Title: At1g22280 – Probable protein phosphatase 2C 9, Arabidopsis thaliana

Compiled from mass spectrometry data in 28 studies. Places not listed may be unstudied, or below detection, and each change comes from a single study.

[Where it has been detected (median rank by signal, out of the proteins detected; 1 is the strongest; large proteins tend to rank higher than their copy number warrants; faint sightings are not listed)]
- leaf trichomes	no. 320 of 940 (1 study)
- shoot	no. 1500 of 6000 (3 studies, 1500 to 1700)
- leaf epidermis (Arabidopsis thaliana with Fusarium graminearum)	no. 1400 of 3600 (1 study)
- leaf epidermis	no. 1500 of 3700 (1 study)
- root	no. 2000 of 5700 (6 studies, 1100 to 3400)
- seed	no. 2400 of 7800 (1 study)
- leaf	no. 1600 of 2800 (6 studies, 990 to 1900)
- whole plant	no. 2400 of 4500 (4 studies, 2200 to 4200)
- seedling	no. 2600 of 5200 (8 studies, middle half 2200 to 3200)

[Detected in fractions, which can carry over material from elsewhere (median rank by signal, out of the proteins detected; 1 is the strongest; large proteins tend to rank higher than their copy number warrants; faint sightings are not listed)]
- cultured cells, clathrin-coated vesicles	no. 280 of 3400 (1 study)
- root, plasma membrane	no. 640 of 4800 (1 study)

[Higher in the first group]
- Cvi-0 vs Col-0, imbibed seeds, polysomal fraction, in seeds of Arabidopsis thaliana accession Cvi-0 vs seeds of Arabidopsis thaliana accession Col-0: 2-fold (n=3)
- 72 h white light vs 0 h (etiolated), in whole seedlings of Arabidopsis thaliana Col-0 grown 3 days in the dark: 1.6-fold (n=3)
- 96 h white light vs 0 h (etiolated), in whole seedlings of Arabidopsis thaliana Col-0 grown 3 days in the dark: 1.7-fold (n=3)
- nitrogen starvation vs control with nitrogen, in Arabidopsis thaliana Col-0 plants: 2.5-fold (n=4)
- nitrogen starvation vs control with nitrogen, in atg5 knockout, in Arabidopsis thaliana plants: 3.9-fold (n=4)
- nitrogen starvation vs control with nitrogen, in atg7 knockout, in Arabidopsis thaliana plants: 2.9-fold (n=4)
- nitrogen starvation vs control with nitrogen, in atg8 nine-gene mutant, in Arabidopsis thaliana plants: 3.1-fold (n=4)

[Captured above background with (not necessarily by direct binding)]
- YFP-PAD4 pull-down vs YFP alone, in GFP-trap pull-downs from rosette leaves of Arabidopsis thaliana 6 h after Pf0-1 avrRps4 infiltration: 2.1-fold (n=4)